== PF3D7_1462200 (Uncharacterized protein), Plasmodium falciparum [Q8IKL2] ==

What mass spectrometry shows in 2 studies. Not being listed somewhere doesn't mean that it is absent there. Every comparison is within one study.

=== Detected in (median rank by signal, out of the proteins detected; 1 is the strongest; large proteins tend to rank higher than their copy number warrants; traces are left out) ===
asexual blood stage (Plasmodium falciparum with Homo sapiens) | no. 1700 of 5900 (1 study)
gametocytes | no. 2300 of 4300 (1 study)

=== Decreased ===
GID1 knockout vs wild type — Plasmodium falciparum parasites in cultured human red blood cells, whole cell lysate — 1.6× (n=5)